TGGT1_213350 ribosomal protein RPS15, Toxoplasma gondii [A0A125YHZ1]

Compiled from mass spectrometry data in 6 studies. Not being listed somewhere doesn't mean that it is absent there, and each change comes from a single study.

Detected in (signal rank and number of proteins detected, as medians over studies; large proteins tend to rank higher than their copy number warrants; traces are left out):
- tachyzoites	no. 220 of 4400 (3 studies, 170 to 610)
- cultured cells	no. 300 of 2600 (1 study)

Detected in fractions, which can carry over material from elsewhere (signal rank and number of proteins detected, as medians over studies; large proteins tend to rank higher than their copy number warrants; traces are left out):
- tachyzoites, cytoskeleton	no. 120 of 980 (1 study)

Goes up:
- Toxoplasma gondii infection vs uninfected [cultured human cells]: quantified only in infected (n=6)

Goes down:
- iron depletion (deferoxamine) vs control [Toxoplasma gondii GT1 tachyzoites purified from infected human foreskin fibroblast cultures]: 2× (n=3)